== Mus musculus Ciliary microtubule associated protein 1A (Cimap1a) ==

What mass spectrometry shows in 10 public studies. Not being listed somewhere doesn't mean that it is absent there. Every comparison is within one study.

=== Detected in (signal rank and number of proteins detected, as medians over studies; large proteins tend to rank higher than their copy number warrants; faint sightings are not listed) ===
• sperm; no. 240 of 4600 (2 studies, 220 to 260)
• testis; no. 2000 of 5200 (5 studies, 140 to 2600)

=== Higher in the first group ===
• mTOR inhibitor (5 days) vs normal E4.5 — single pre-implantation mouse embryos — 2.4x (n=4)
• round spermatids vs late diplotene spermatocytes — sorted male germ cells from mouse testis — quantified only in Round spermatids (n=3)

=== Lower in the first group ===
• Tmem232 knockout vs wild type — sperm from the cauda epididymis of 8-week-old male mice — 2.4x (n=3)
• Mov10l1 conditional knockout vs littermate control — testes of adult mice — 17x (n=5)